Title: Proteome of Methylobacterium extorquens PA1 grown on methanol in minimal medium (rows 1–298 of 2089)

Methylobacterium extorquens PA1 is a methylotrophic bacterium that lives on leaf surfaces and can grow on methanol as its sole carbon and energy source. These cells were grown in a defined minimal medium with methanol and no added rare-earth elements. Under these conditions the bacterium relies on the calcium-dependent methanol dehydrogenase encoded by mxaFI, not on the lanthanide-dependent enzyme XoxF.

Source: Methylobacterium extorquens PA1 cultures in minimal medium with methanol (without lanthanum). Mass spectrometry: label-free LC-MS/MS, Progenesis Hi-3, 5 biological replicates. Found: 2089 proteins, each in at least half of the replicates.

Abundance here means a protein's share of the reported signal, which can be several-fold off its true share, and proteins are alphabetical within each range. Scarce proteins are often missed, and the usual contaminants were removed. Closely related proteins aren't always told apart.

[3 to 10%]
{"id": "fae", "description": "5,6,7,8-tetrahydromethanopterin hydro-lyase"}
{"id": "moxF", "description": "Methanol dehydrogenase [cytochrome c] subunit 1"}
{"id": "WP_012253362.1", "description": "serine--glyoxylate aminotransferase"}

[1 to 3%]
{"id": "moxI", "description": "Methanol dehydrogenase [cytochrome c] subunit 2", "organism": "Methylorubrum extorquens"}
{"id": "WP_003597628.1", "description": "CoA ester lyase", "organism": ""}
{"id": "WP_003603799.1", "description": "molecular chaperone GroEL", "organism": ""}
{"id": "WP_003603800.1", "description": "molecular chaperone GroES", "organism": ""}
{"id": "WP_012253644.1", "description": "elongation factor Tu", "organism": "Methylobacterium extorquens"}
{"id": "WP_012253676.1", "description": "phasin", "organism": ""}

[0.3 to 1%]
{"gene or accession": "dnaK", "protein name": "Chaperone protein DnaK", "matched species": "Methylorubrum extorquens"}
{"gene or accession": "fhs", "protein name": "Formate--tetrahydrofolate ligase", "matched species": "Methylorubrum extorquens"}
{"gene or accession": "mch", "protein name": "Methenyltetrahydromethanopterin cyclohydrolase", "matched species": "Methylorubrum extorquens"}
{"gene or accession": "mtkA", "protein name": "Malate--CoA ligase subunit beta", "matched species": "Methylorubrum extorquens"}
{"gene or accession": "ndk", "protein name": "Nucleoside diphosphate kinase", "matched species": "Methylorubrum extorquens"}
{"gene or accession": "rplC", "protein name": "Large ribosomal subunit protein uL3", "matched species": "Methylorubrum extorquens"}
{"gene or accession": "rplQ", "protein name": "Large ribosomal subunit protein bL17", "matched species": "Methylorubrum extorquens"}
{"gene or accession": "rplT", "protein name": "Large ribosomal subunit protein bL20", "matched species": "Methylorubrum extorquens"}
{"gene or accession": "rplY", "protein name": "Large ribosomal subunit protein bL25", "matched species": "Methylorubrum extorquens"}
{"gene or accession": "TDH2", "protein name": "Glyceraldehyde-3-phosphate dehydrogenase 2", "matched species": "Saccharomyces cerevisiae"}
{"gene or accession": "WP_003597094.1", "protein name": "50S ribosomal protein L23", "matched species": ""}
{"gene or accession": "WP_003597102.1", "protein name": "30S ribosomal protein S3", "matched species": ""}
{"gene or accession": "WP_003597107.1", "protein name": "50S ribosomal protein L29", "matched species": ""}
{"gene or accession": "WP_003597108.1", "protein name": "30S ribosomal protein S17", "matched species": ""}
{"gene or accession": "WP_003597114.1", "protein name": "DNA-directed RNA polymerase subunit alpha", "matched species": ""}
{"gene or accession": "WP_003597118.1", "protein name": "30S ribosomal protein S11", "matched species": ""}
{"gene or accession": "WP_003597120.1", "protein name": "30S ribosomal protein S13", "matched species": ""}
{"gene or accession": "WP_003597133.1", "protein name": "50S ribosomal protein L18", "matched species": ""}
{"gene or accession": "WP_003597138.1", "protein name": "30S ribosomal protein S8", "matched species": ""}
{"gene or accession": "WP_003597142.1", "protein name": "50S ribosomal protein L5", "matched species": ""}
{"gene or accession": "WP_003597143.1", "protein name": "50S ribosomal protein L24", "matched species": ""}
{"gene or accession": "WP_003597269.1", "protein name": "ketol-acid reductoisomerase", "matched species": ""}
{"gene or accession": "WP_003597508.1", "protein name": "50S ribosomal protein L11", "matched species": ""}
{"gene or accession": "WP_003597509.1", "protein name": "50S ribosomal protein L1", "matched species": ""}
{"gene or accession": "WP_003597538.1", "protein name": "50S ribosomal protein L10", "matched species": ""}
{"gene or accession": "WP_003597632.1", "protein name": "malate--CoA ligase subunit alpha", "matched species": ""}
{"gene or accession": "WP_003597663.1", "protein name": "F0F1 ATP synthase subunit epsilon", "matched species": ""}
{"gene or accession": "WP_003597665.1", "protein name": "ATP synthase subunit beta", "matched species": ""}
{"gene or accession": "WP_003597667.1", "protein name": "ATP synthase subunit alpha", "matched species": ""}
{"gene or accession": "WP_003597961.1", "protein name": "hypothetical protein", "matched species": ""}
{"gene or accession": "WP_003598033.1", "protein name": "30S ribosomal protein S2", "matched species": ""}
{"gene or accession": "WP_003598034.1", "protein name": "elongation factor Ts", "matched species": ""}
{"gene or accession": "WP_003598297.1", "protein name": "30S ribosomal protein S20", "matched species": ""}
{"gene or accession": "WP_003598898.1", "protein name": "cold-shock protein", "matched species": ""}
{"gene or accession": "WP_003599336.1", "protein name": "S-adenosylmethionine synthase", "matched species": ""}
{"gene or accession": "WP_003600250.1", "protein name": "MucR family transcriptional regulator", "matched species": ""}
{"gene or accession": "WP_003600675.1", "protein name": "30S ribosomal protein S1", "matched species": ""}
{"gene or accession": "WP_003600710.1", "protein name": "alkyl hydroperoxide reductase", "matched species": ""}
{"gene or accession": "WP_003601128.1", "protein name": "serine hydroxymethyltransferase", "matched species": ""}
{"gene or accession": "WP_003601364.1", "protein name": "acetyl-CoA acetyltransferase", "matched species": ""}
{"gene or accession": "WP_003602933.1", "protein name": "50S ribosomal protein L31", "matched species": ""}
{"gene or accession": "WP_003603692.1", "protein name": "50S ribosomal protein L19", "matched species": ""}
{"gene or accession": "WP_003603696.1", "protein name": "30S ribosomal protein S4", "matched species": ""}
{"gene or accession": "WP_003604770.1", "protein name": "hypothetical protein", "matched species": ""}
{"gene or accession": "WP_003606492.1", "protein name": "transcriptional regulator", "matched species": ""}
{"gene or accession": "WP_004446280.1", "protein name": "50S ribosomal protein L9", "matched species": ""}
{"gene or accession": "WP_004446858.1", "protein name": "30S ribosomal protein S9", "matched species": ""}
{"gene or accession": "WP_004447767.1", "protein name": "elongation factor G", "matched species": ""}
{"gene or accession": "WP_004447768.1", "protein name": "30S ribosomal protein S7", "matched species": ""}
{"gene or accession": "WP_004447775.1", "protein name": "30S ribosomal protein S12", "matched species": ""}
{"gene or accession": "WP_012252139.1", "protein name": "sulfonate ABC transporter substrate-binding protein", "matched species": ""}
{"gene or accession": "WP_012252835.1", "protein name": "cyclic nucleotide-binding protein", "matched species": ""}
{"gene or accession": "WP_012252841.1", "protein name": "cold-shock protein", "matched species": ""}
{"gene or accession": "WP_012253149.1", "protein name": "electron transfer flavoprotein subunit beta", "matched species": ""}
{"gene or accession": "WP_012253150.1", "protein name": "electron transfer flavoprotein subunit beta", "matched species": ""}
{"gene or accession": "WP_012253363.1", "protein name": "glycerate dehydrogenase", "matched species": ""}
{"gene or accession": "WP_012253364.1", "protein name": "bifunctional protein MdtA", "matched species": ""}
{"gene or accession": "WP_012253645.1", "protein name": "50S ribosomal protein L2", "matched species": ""}
{"gene or accession": "WP_012253652.1", "protein name": "30S ribosomal protein S5", "matched species": ""}
{"gene or accession": "WP_012253653.1", "protein name": "50S ribosomal protein L6", "matched species": ""}
{"gene or accession": "WP_012253842.1", "protein name": "trigger factor", "matched species": ""}
{"gene or accession": "WP_012254299.1", "protein name": "cold-shock protein", "matched species": ""}
{"gene or accession": "WP_012254708.1", "protein name": "beta-ketoacyl-ACP reductase", "matched species": ""}
{"gene or accession": "WP_012254978.1", "protein name": "30S ribosomal protein S21", "matched species": ""}
{"gene or accession": "WP_012255117.1", "protein name": "30S ribosomal protein S6", "matched species": ""}
{"gene or accession": "WP_012255279.1", "protein name": "MxaD protein", "matched species": ""}
{"gene or accession": "WP_012255287.1", "protein name": "methanol oxidation system protein MoxJ", "matched species": ""}
{"gene or accession": "WP_012255637.1", "protein name": "peptidyl-prolyl cis-trans isomerase", "matched species": ""}
{"gene or accession": "WP_015952336.1", "protein name": "cytochrome c-L", "matched species": ""}

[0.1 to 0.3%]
{"id": "atpF2", "protein name": "ATP synthase subunit b 2", "matched species": "Methylorubrum extorquens"}
{"id": "atpG", "protein name": "ATP synthase gamma chain", "matched species": "Methylorubrum extorquens"}
{"id": "atpH", "protein name": "ATP synthase subunit delta", "matched species": "Methylorubrum extorquens"}
{"id": "dapD", "protein name": "2,3,4,5-tetrahydropyridine-2,6-dicarboxylate N-succinyltransferase", "matched species": "Methylorubrum extorquens"}
{"id": "eno", "protein name": "Enolase", "matched species": "Methylorubrum extorquens"}
{"id": "htpG", "protein name": "Chaperone protein HtpG", "matched species": "Methylorubrum extorquens"}
{"id": "IDP3", "protein name": "Isocitrate dehydrogenase [NADP]", "matched species": "Saccharomyces cerevisiae"}
{"id": "pepA", "protein name": "Probable cytosol aminopeptidase", "matched species": "Methylorubrum extorquens"}
{"id": "phyR", "protein name": "Phyllosphere-induced regulator PhyR", "matched species": "Methylorubrum extorquens"}
{"id": "PRP8", "protein name": "Pre-mRNA-splicing factor 8", "matched species": "Saccharomyces cerevisiae"}
{"id": "rpsN", "protein name": "Small ribosomal subunit protein uS14", "matched species": "Methylorubrum extorquens"}
{"id": "WP_003597088.1", "protein name": "30S ribosomal protein S10", "matched species": ""}
{"id": "WP_003597092.1", "protein name": "50S ribosomal protein L4", "matched species": ""}
{"id": "WP_003597098.1", "protein name": "30S ribosomal protein S19", "matched species": ""}
{"id": "WP_003597100.1", "protein name": "50S ribosomal protein L22", "matched species": ""}
{"id": "WP_003597105.1", "protein name": "50S ribosomal protein L16", "matched species": ""}
{"id": "WP_003597540.1", "protein name": "DNA-directed RNA polymerase subunit beta", "matched species": ""}
{"id": "WP_003597551.1", "protein name": "polyribonucleotide nucleotidyltransferase", "matched species": ""}
{"id": "WP_003597553.1", "protein name": "30S ribosomal protein S15", "matched species": ""}
{"id": "WP_003598031.1", "protein name": "acyl CoA:acetate/3-ketoacid CoA transferase", "matched species": ""}
{"id": "WP_003598036.1", "protein name": "inorganic pyrophosphatase", "matched species": ""}
{"id": "WP_003598207.1", "protein name": "transcription elongation factor GreA", "matched species": ""}
{"id": "WP_003599321.1", "protein name": "50S ribosomal protein L28", "matched species": ""}
{"id": "WP_003599890.1", "protein name": "malate dehydrogenase", "matched species": ""}
{"id": "WP_003599935.1", "protein name": "cysteine synthase A", "matched species": ""}
{"id": "WP_003600394.1", "protein name": "ATP-dependent Clp protease ATP-binding subunit ClpX", "matched species": ""}
{"id": "WP_003600395.1", "protein name": "ATP-dependent Clp protease proteolytic subunit", "matched species": ""}
{"id": "WP_003600520.1", "protein name": "type I glutamate--ammonia ligase", "matched species": ""}
{"id": "WP_003600727.1", "protein name": "hypothetical protein", "matched species": ""}
{"id": "WP_003600827.1", "protein name": "dihydropyrimidine dehydrogenase subunit A", "matched species": ""}
{"id": "WP_003601035.1", "protein name": "monothiol glutaredoxin, Grx4 family", "matched species": ""}
{"id": "WP_003601188.1", "protein name": "protein-export chaperone SecB", "matched species": ""}
{"id": "WP_003601296.1", "protein name": "membrane protein", "matched species": ""}
{"id": "WP_003601348.1", "protein name": "hypothetical protein", "matched species": ""}
{"id": "WP_003601547.1", "protein name": "30S ribosomal protein S16", "matched species": ""}
{"id": "WP_003601903.1", "protein name": "aldehyde-activating protein", "matched species": ""}
{"id": "WP_003602180.1", "protein name": "sulfate transporter subunit", "matched species": ""}
{"id": "WP_003602509.1", "protein name": "IMP dehydrogenase", "matched species": ""}
{"id": "WP_003602604.1", "protein name": "GTP-binding protein", "matched species": ""}
{"id": "WP_003602670.1", "protein name": "50S ribosomal protein L35", "matched species": ""}
{"id": "WP_003603089.1", "protein name": "50S ribosomal protein L27", "matched species": ""}
{"id": "WP_003603148.1", "protein name": "hypothetical protein", "matched species": ""}
{"id": "WP_003603560.1", "protein name": "thiol reductase thioredoxin", "matched species": ""}
{"id": "WP_003604433.1", "protein name": "bacterioferritin", "matched species": ""}
{"id": "WP_003605380.1", "protein name": "cystathionine beta-lyase", "matched species": ""}
{"id": "WP_003605905.1", "protein name": "porin", "matched species": "Methylobacterium extorquens"}
{"id": "WP_003606448.1", "protein name": "adenosylhomocysteinase", "matched species": ""}
{"id": "WP_003606527.1", "protein name": "CoA ester lyase", "matched species": ""}
{"id": "WP_003606859.1", "protein name": "catalase", "matched species": ""}
{"id": "WP_004446294.1", "protein name": "30S ribosomal protein S18", "matched species": ""}
{"id": "WP_004446860.1", "protein name": "50S ribosomal protein L13", "matched species": ""}
{"id": "WP_012252094.1", "protein name": "methylmalonyl-CoA carboxyltransferase", "matched species": ""}
{"id": "WP_012252099.1", "protein name": "crotonyl-CoA carboxylase/reductase", "matched species": ""}
{"id": "WP_012252101.1", "protein name": "protein meaA", "matched species": ""}
{"id": "WP_012252109.1", "protein name": "hypothetical protein", "matched species": ""}
{"id": "WP_012252211.1", "protein name": "beta-ketoacyl-[acyl-carrier-protein] synthase I", "matched species": ""}
{"id": "WP_012252591.1", "protein name": "hypothetical protein", "matched species": ""}
{"id": "WP_012252703.1", "protein name": "hypothetical protein", "matched species": ""}
{"id": "WP_012253093.1", "protein name": "peptidyl-prolyl cis-trans isomerase", "matched species": ""}
{"id": "WP_012253214.1", "protein name": "translation initiation factor IF-3", "matched species": ""}
{"id": "WP_012253227.1", "protein name": "succinate--CoA ligase subunit beta", "matched species": ""}
{"id": "WP_012253228.1", "protein name": "succinate--CoA ligase subunit alpha", "matched species": ""}
{"id": "WP_012253365.1", "protein name": "methenyltetrahydrofolate cyclohydrolase", "matched species": ""}
{"id": "WP_012253366.1", "protein name": "phosphoenolpyruvate carboxylase", "matched species": ""}
{"id": "WP_012253580.1", "protein name": "aspartate aminotransferase", "matched species": ""}
{"id": "WP_012253634.1", "protein name": "tautomerase", "matched species": ""}
{"id": "WP_012253635.1", "protein name": "CoA ester lyase", "matched species": ""}
{"id": "WP_012253650.1", "protein name": "50S ribosomal protein L15", "matched species": ""}
{"id": "WP_012253651.1", "protein name": "50S ribosomal protein L30", "matched species": ""}
{"id": "WP_012253654.1", "protein name": "50S ribosomal protein L14", "matched species": ""}
{"id": "WP_012253681.1", "protein name": "acyl-CoA dehydrogenase", "matched species": ""}
{"id": "WP_012253693.1", "protein name": "single-stranded DNA-binding protein", "matched species": ""}
{"id": "WP_012253799.1", "protein name": "hypothetical protein", "matched species": ""}
{"id": "WP_012253821.1", "protein name": "dTDP-glucose 4,6-dehydratase", "matched species": "Methylobacterium extorquens"}
{"id": "WP_012253966.1", "protein name": "phasin", "matched species": ""}
{"id": "WP_012254071.1", "protein name": "translation initiation factor IF-2", "matched species": ""}
{"id": "WP_012254073.1", "protein name": "transcription termination/antitermination protein NusA", "matched species": ""}
{"id": "WP_012254075.1", "protein name": "aspartate-semialdehyde dehydrogenase", "matched species": ""}
{"id": "WP_012254114.1", "protein name": "hydroxypyruvate reductase", "matched species": ""}
{"id": "WP_012254222.1", "protein name": "ABC transporter substrate-binding protein", "matched species": ""}
{"id": "WP_012254464.1", "protein name": "ATP synthase subunit b 1", "matched species": ""}
{"id": "WP_012254508.1", "protein name": "cobaltochelatase subunit CobS", "matched species": ""}
{"id": "WP_012254534.1", "protein name": "cytochrome b561", "matched species": ""}
{"id": "WP_012254537.1", "protein name": "glutamate synthase", "matched species": ""}
{"id": "WP_012254567.1", "protein name": "superoxide dismutase", "matched species": ""}
{"id": "WP_012254639.1", "protein name": "invasion protein", "matched species": ""}
{"id": "WP_012254673.1", "protein name": "aldehyde dehydrogenase", "matched species": ""}
{"id": "WP_012254743.1", "protein name": "universal stress protein A", "matched species": ""}
{"id": "WP_012254980.1", "protein name": "hypothetical protein", "matched species": ""}
{"id": "WP_012255172.1", "protein name": "DNA-directed RNA polymerase subunit beta'", "matched species": ""}
{"id": "WP_012255329.1", "protein name": "hypothetical protein", "matched species": "Methylobacterium extorquens"}
{"id": "WP_012255389.1", "protein name": "hypothetical protein", "matched species": ""}
{"id": "WP_012255490.1", "protein name": "helicase", "matched species": ""}
{"id": "WP_012255545.1", "protein name": "MucR family transcriptional regulator", "matched species": ""}
{"id": "WP_012255555.1", "protein name": "MucR family transcriptional regulator", "matched species": ""}
{"id": "WP_012255716.1", "protein name": "preprotein translocase subunit SecG", "matched species": ""}
{"id": "WP_012752098.1", "protein name": "phosphoribosylaminoimidazolesuccinocarboxamide synthase", "matched species": ""}
{"id": "WP_015821049.1", "protein name": "RNA polymerase sigma factor RpoD", "matched species": ""}
{"id": "WP_041357436.1", "protein name": "adenylosuccinate synthetase", "matched species": ""}
{"id": "WP_042508714.1", "protein name": "hypothetical protein", "matched species": ""}
{"id": "WP_042508754.1", "protein name": "universal stress protein UspA", "matched species": ""}
{"id": "WP_042508890.1", "protein name": "acetyl-CoA carboxylase", "matched species": ""}

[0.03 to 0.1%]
{"gene or accession": "adk", "description": "Adenylate kinase", "organism": "Methylorubrum extorquens"}
{"gene or accession": "cysI", "description": "Sulfite reductase [NADPH] hemoprotein beta-component", "organism": "Methylorubrum extorquens"}
{"gene or accession": "cysN", "description": "Sulfate adenylyltransferase subunit 1", "organism": "Methylorubrum extorquens"}
{"gene or accession": "efgA", "description": "Formaldehyde-sensing protein EfgA", "organism": "Methylorubrum extorquens"}
{"gene or accession": "efp", "description": "Elongation factor P", "organism": "Methylorubrum extorquens"}
{"gene or accession": "fbp", "description": "Fructose-1,6-bisphosphatase class 1", "organism": "Methylorubrum extorquens"}
{"gene or accession": "ffsA", "description": "Formyltransferase/hydrolase complex subunit D", "organism": "Methylorubrum extorquens"}
{"gene or accession": "FUM1", "description": "Fumarate hydratase, mitochondrial", "organism": "Saccharomyces cerevisiae"}
{"gene or accession": "gatA", "description": "Glutamyl-tRNA(Gln) amidotransferase subunit A", "organism": "Methylorubrum extorquens"}
{"gene or accession": "HSP78", "description": "Heat shock protein 78, mitochondrial", "organism": "Saccharomyces cerevisiae"}
{"gene or accession": "mtdB", "description": "NAD(P)-dependent methylenetetrahydromethanopterin dehydrogenase", "organism": "Methylorubrum extorquens"}
{"gene or accession": "pyk", "description": "Pyruvate kinase", "organism": "Methylorubrum extorquens"}
{"gene or accession": "rbfA", "description": "Ribosome-binding factor A", "organism": "Methylorubrum extorquens"}
{"gene or accession": "WP_003597301.1", "description": "hypothetical protein", "organism": ""}
{"gene or accession": "WP_003597343.1", "description": "O-acetylhomoserine aminocarboxypropyltransferase", "organism": ""}
{"gene or accession": "WP_003597503.1", "description": "transcription termination/antitermination protein NusG", "organism": ""}
{"gene or accession": "WP_003597654.1", "description": "hypothetical protein", "organism": ""}
{"gene or accession": "WP_003598016.1", "description": "PrkA family serine protein kinase", "organism": ""}
{"gene or accession": "WP_003598044.1", "description": "membrane protein", "organism": ""}
{"gene or accession": "WP_003598054.1", "description": "ribosome recycling factor", "organism": ""}
{"gene or accession": "WP_003598177.1", "description": "MBL fold metallo-hydrolase", "organism": ""}
{"gene or accession": "WP_003598206.1", "description": "carbamoyl phosphate synthase large subunit", "organism": ""}
{"gene or accession": "WP_003598212.1", "description": "thioredoxin-disulfide reductase", "organism": ""}
{"gene or accession": "WP_003598264.1", "description": "acetolactate synthase small subunit", "organism": ""}
{"gene or accession": "WP_003598707.1", "description": "peptidase S41", "organism": ""}
{"gene or accession": "WP_003599984.1", "description": "beta-ketoacyl-[acyl-carrier-protein] synthase II", "organism": ""}
{"gene or accession": "WP_003600201.1", "description": "RNA polymerase-binding protein DksA", "organism": ""}
{"gene or accession": "WP_003600393.1", "description": "endopeptidase La", "organism": ""}
{"gene or accession": "WP_003600463.1", "description": "translation initiation factor IF-1", "organism": ""}
{"gene or accession": "WP_003600521.1", "description": "glutamine synthetase", "organism": ""}
{"gene or accession": "WP_003600714.1", "description": "4-hydroxy-3-methylbut-2-enyl diphosphate reductase", "organism": ""}
{"gene or accession": "WP_003600858.1", "description": "hypothetical protein", "organism": ""}
{"gene or accession": "WP_003601088.1", "description": "4-hydroxy-3-methylbut-2-en-1-yl diphosphate synthase", "organism": ""}
{"gene or accession": "WP_003601214.1", "description": "3-hydroxybutyryl-CoA dehydrogenase", "organism": ""}
{"gene or accession": "WP_003601712.1", "description": "hopanoid biosynthesis associated radical SAM protein HpnJ", "organism": ""}
{"gene or accession": "WP_003602030.1", "description": "aspartyl-tRNA amidotransferase subunit B", "organism": ""}
{"gene or accession": "WP_003602243.1", "description": "carbohydrate kinase", "organism": ""}
{"gene or accession": "WP_003602245.1", "description": "peptidylprolyl isomerase", "organism": ""}
{"gene or accession": "WP_003602581.1", "description": "50S ribosomal protein L33", "organism": ""}
{"gene or accession": "WP_003602600.1", "description": "septum site-determining protein MinD", "organism": ""}
{"gene or accession": "WP_003602879.1", "description": "DNA-directed RNA polymerase subunit omega", "organism": ""}
{"gene or accession": "WP_003602914.1", "description": "fructose-1,6-bisphosphate aldolase", "organism": ""}
{"gene or accession": "WP_003603083.1", "description": "peptidase", "organism": ""}
{"gene or accession": "WP_003603897.1", "description": "citrate (Si)-synthase", "organism": ""}
{"gene or accession": "WP_003604672.1", "description": "DNA gyrase subunit A", "organism": ""}
{"gene or accession": "WP_003605903.1", "description": "hypothetical protein", "organism": ""}
{"gene or accession": "WP_003606058.1", "description": "hypothetical protein", "organism": ""}
{"gene or accession": "WP_003606068.1", "description": "dihydroxy-acid dehydratase", "organism": ""}
{"gene or accession": "WP_003606302.1", "description": "hypothetical protein", "organism": ""}
{"gene or accession": "WP_004446364.1", "description": "ABC transporter ATP-binding protein", "organism": ""}
{"gene or accession": "WP_004446924.1", "description": "cytochrome c oxidase subunit I", "organism": ""}
{"gene or accession": "WP_012251831.1", "description": "DNA polymerase III subunit beta", "organism": ""}
{"gene or accession": "WP_012252135.1", "description": "peroxiredoxin", "organism": ""}
{"gene or accession": "WP_012252140.1", "description": "nucleotide exchange factor GrpE", "organism": ""}
{"gene or accession": "WP_012252423.1", "description": "aminotransferase", "organism": ""}
{"gene or accession": "WP_012252479.1", "description": "molecular chaperone GroEL", "organism": "Methylobacterium extorquens"}
{"gene or accession": "WP_012252650.1", "description": "urease accessory protein UreE", "organism": ""}
{"gene or accession": "WP_012252660.1", "description": "aspartate kinase", "organism": ""}
{"gene or accession": "WP_012252731.1", "description": "antibiotic biosynthesis monooxygenase", "organism": ""}
{"gene or accession": "WP_012252755.1", "description": "NADH-quinone oxidoreductase subunit E", "organism": ""}
{"gene or accession": "WP_012252762.1", "description": "acetyl-CoA carboxylase, biotin carboxyl carrier protein", "organism": ""}
{"gene or accession": "WP_012252836.1", "description": "cysteine desulfurase", "organism": ""}
{"gene or accession": "WP_012252890.1", "description": "flagellar protein", "organism": "Methylobacterium extorquens"}
{"gene or accession": "WP_012253135.1", "description": "carbonate dehydratase", "organism": ""}
{"gene or accession": "WP_012253207.1", "description": "phosphomethylpyrimidine synthase ThiC", "organism": ""}
{"gene or accession": "WP_012253211.1", "description": "Tat pathway signal protein", "organism": ""}
{"gene or accession": "WP_012253230.1", "description": "dihydrolipoamide succinyltransferase", "organism": ""}
{"gene or accession": "WP_012253384.1", "description": "formylmethanofuran dehydrogenase subunit A", "organism": ""}
{"gene or accession": "WP_012253385.1", "description": "formyltransferase/hydrolase complex Fhc subunit B", "organism": ""}
{"gene or accession": "WP_012253484.1", "description": "1-deoxy-D-xylulose-5-phosphate synthase", "organism": "Methylobacterium extorquens"}
{"gene or accession": "WP_012253528.1", "description": "3-deoxy-7-phosphoheptulonate synthase", "organism": ""}
{"gene or accession": "WP_012253675.1", "description": "hypothetical protein", "organism": ""}
{"gene or accession": "WP_012253702.1", "description": "membrane protein", "organism": ""}
{"gene or accession": "WP_012253753.1", "description": "catalase", "organism": ""}
{"gene or accession": "WP_012253816.1", "description": "methylmalonyl-CoA mutase", "organism": ""}
{"gene or accession": "WP_012253936.1", "description": "3-isopropylmalate dehydrogenase", "organism": ""}
{"gene or accession": "WP_012253951.1", "description": "ubiquinol-cytochrome c reductase iron-sulfur subunit", "organism": ""}
{"gene or accession": "WP_012253952.1", "description": "cytochrome c", "organism": ""}
{"gene or accession": "WP_012253986.1", "description": "branched-chain amino acid aminotransferase", "organism": ""}
{"gene or accession": "WP_012254017.1", "description": "aconitate hydratase", "organism": ""}
{"gene or accession": "WP_012254020.1", "description": "ethyl tert-butyl ether degradation protein EthD", "organism": ""}
{"gene or accession": "WP_012254035.1", "description": "protease modulator HflC", "organism": ""}
{"gene or accession": "WP_012254036.1", "description": "protease modulator HflK", "organism": ""}
{"gene or accession": "WP_012254231.1", "description": "pyruvate, phosphate dikinase", "organism": ""}
{"gene or accession": "WP_012254444.1", "description": "aldehyde-activating protein", "organism": ""}
{"gene or accession": "WP_012254471.1", "description": "porin", "organism": ""}
{"gene or accession": "WP_012254476.1", "description": "4-hydroxy-tetrahydrodipicolinate synthase", "organism": ""}
{"gene or accession": "WP_012254599.1", "description": "molecular chaperone GroEL", "organism": ""}
{"gene or accession": "WP_012254663.1", "description": "hypothetical protein", "organism": ""}
{"gene or accession": "WP_012254694.1", "description": "glutathione S-transferase", "organism": ""}
{"gene or accession": "WP_012254696.1", "description": "amidinotransferase", "organism": ""}
{"gene or accession": "WP_012254707.1", "description": "polyhydroxyalkanoate synthesis repressor PhaR", "organism": ""}
{"gene or accession": "WP_012254739.1", "description": "universal stress protein A", "organism": ""}
{"gene or accession": "WP_012254847.1", "description": "chloroperoxidase", "organism": ""}
{"gene or accession": "WP_012254875.1", "description": "ribonuclease", "organism": ""}
{"gene or accession": "WP_012254894.1", "description": "UDP-glucose 6-dehydrogenase", "organism": "Methylobacterium extorquens"}
{"gene or accession": "WP_012255147.1", "description": "Fe-S cluster assembly protein SufB", "organism": ""}
{"gene or accession": "WP_012255148.1", "description": "Fe-S cluster assembly protein SufD", "organism": ""}
{"gene or accession": "WP_012255360.1", "description": "electron transfer flavoprotein-ubiquinone oxidoreductase", "organism": ""}
{"gene or accession": "WP_012255500.1", "description": "formate dehydrogenase subunit beta", "organism": ""}
{"gene or accession": "WP_012255501.1", "description": "formate dehydrogenase subunit alpha", "organism": ""}
{"gene or accession": "WP_012255550.1", "description": "XRE family transcriptional regulator", "organism": ""}
{"gene or accession": "WP_012255580.1", "description": "transketolase", "organism": ""}
{"gene or accession": "WP_012255586.1", "description": "MexE family multidrug efflux RND transporter periplasmic adaptor subunit", "organism": ""}
{"gene or accession": "WP_012255743.1", "description": "serine peptidase", "organism": "Methylobacterium extorquens"}
{"gene or accession": "WP_012255763.1", "description": "phosphate ABC transporter substrate-binding protein PstS", "organism": ""}
{"gene or accession": "WP_012255828.1", "description": "methylmalonyl-CoA mutase", "organism": ""}
{"gene or accession": "WP_012255891.1", "description": "acetolactate synthase 3 large subunit", "organism": ""}
{"gene or accession": "WP_012752496.1", "description": "transcription termination factor Rho", "organism": ""}
{"gene or accession": "WP_015821633.1", "description": "murein transglycosylase", "organism": ""}
{"gene or accession": "WP_015952093.1", "description": "aldo/keto reductase", "organism": ""}
{"gene or accession": "WP_015952163.1", "description": "hypothetical protein", "organism": ""}
{"gene or accession": "WP_042508697.1", "description": "hypothetical protein", "organism": ""}
{"gene or accession": "WP_042508825.1", "description": "sulfite reductase subunit alpha", "organism": ""}
{"gene or accession": "WP_042508873.1", "description": "pyruvate dehydrogenase complex E1 component subunit beta", "organism": ""}
{"gene or accession": "WP_042508992.1", "description": "aspartate--tRNA ligase", "organism": ""}
{"gene or accession": "WP_042509262.1", "description": "dimethylallyltransferase", "organism": ""}
{"gene or accession": "xoxF1", "description": "Lanthanide-dependent methanol dehydrogenase", "organism": "Methylorubrum extorquens"}

The most abundant proteins include the machinery of methanol oxidation and C1 assimilation: formaldehyde-activating enzyme, both subunits of the calcium-dependent methanol dehydrogenase, serine–glyoxylate aminotransferase of the serine cycle and malate–CoA ligase. Translation and chaperone proteins such as elongation factor Tu, GroEL/GroES and many ribosomal proteins are also abundant. A phasin, a protein that coats polyhydroxybutyrate storage granules, is also prominent.